Title: PTPN11 Tyrosine-protein phosphatase non-receptor type 11, Gallus gallus [Q90687]

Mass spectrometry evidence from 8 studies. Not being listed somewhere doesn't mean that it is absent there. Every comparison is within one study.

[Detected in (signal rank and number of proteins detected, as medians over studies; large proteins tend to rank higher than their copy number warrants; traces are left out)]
- bursa of Fabricius (Gallus gallus with Reticuloendotheliosis virus): no. 1100 of 5600 (1 study)
- brain: no. 1300 of 6300 (1 study)
- DT40 cells: no. 1300 of 5100 (2 studies, 1200 to 1500)
- midbrain: no. 1500 of 5800 (1 study)
- liver: no. 1900 of 5300 (1 study)
- embryonic fibroblasts: no. 1400 of 2300 (1 study)
- DF-1 cells: no. 1700 of 2800 (1 study)

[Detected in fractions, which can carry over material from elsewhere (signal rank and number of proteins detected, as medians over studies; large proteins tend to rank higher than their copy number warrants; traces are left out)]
- DT40 cells, chromatin: no. 1500 of 5700 (1 study)